# MAIL3 – Serine/threonine-protein phosphatase 7 long form homolog in Arabidopsis thaliana

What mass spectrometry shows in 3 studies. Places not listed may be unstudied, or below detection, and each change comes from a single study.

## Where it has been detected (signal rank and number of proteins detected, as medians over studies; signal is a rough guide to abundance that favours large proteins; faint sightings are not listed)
* seed: #3700 of 7800 (1 study)
* seedling: #3500 of 5800 (1 study)

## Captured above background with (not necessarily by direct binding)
* histone H2B-TurboID pull-down vs nuclear TurboID-YFP control, in biotin-labelled streptavidin pull-downs from transgenic Arabidopsis thaliana seedlings expressing nuclear TurboID-YFP: 2.7x (n=3)